Caenorhabditis elegans Nuclear Pore complex Protein (npp-7) [P91457]

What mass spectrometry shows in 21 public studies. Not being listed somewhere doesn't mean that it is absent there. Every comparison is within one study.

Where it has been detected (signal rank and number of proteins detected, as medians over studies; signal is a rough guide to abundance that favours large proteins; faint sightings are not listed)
  young adult	rank 610 of 5400 (1 study)
  gonad	rank 690 of 2500 (1 study)
  whole organism	rank 1200 of 4100 (6 studies, 830 to 1900)
  whole animal	rank 1400 of 5000 (3 studies, 1100 to 1600)
  whole body	rank 1700 of 5100 (5 studies, 1200 to 2700)
  embryo	rank 1300 of 1900 (1 study)

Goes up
  UV-B (60 mJ/cm2, 6 h) vs mock treatment [whole L1 larvae of Caenorhabditis elegans (wild type N2)]: 1.6x (n=5)
  day 5 vs day 1 of adulthood, wild type [whole adult C. elegans worms]: 1.9x (n=4)

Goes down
  day 6 vs day 0, wild type [insoluble protein aggregates from Caenorhabditis elegans]: quantified only in wt D0 (n=3)

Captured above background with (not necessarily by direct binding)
  MSTR-1::TurboID pull-down vs wild-type N2 (no TurboID) [streptavidin pull-downs from L4-stage Caenorhabditis elegans worms grown on OP50 with biotin at 25 C]: quantified only in MSTR-1 TurboID (n=3)
  UFD-3 TurboID pull-down vs no TurboID control [streptavidin pull-downs from Caenorhabditis elegans worms]: 18x (n=3)
  Sip1 pull-down vs pre-immune serum control, at 20 °C [antiserum co-immunoprecipitations from lysate of mixed-stage Caenorhabditis elegans worms]: quantified only in Sip1 20 °C (n=3)
  Hsp16.2 pull-down vs pre-immune serum control, at 20 °C [antiserum co-immunoprecipitations from lysate of mixed-stage Caenorhabditis elegans worms]: quantified only in Hsp16.2 20 °C (n=3)
  Hsp16.2 pull-down vs pre-immune serum control, at 37 °C [antiserum co-immunoprecipitations from lysate of mixed-stage Caenorhabditis elegans worms]: quantified only in Hsp16.2 37 °C (n=3)

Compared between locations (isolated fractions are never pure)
  gonad vs intestine, single-worm tissue [Caenorhabditis elegans]: 22x higher (n=6)
  gonad vs intestine, tissue pooled from five worms [Caenorhabditis elegans]: 5.3x higher (n=4)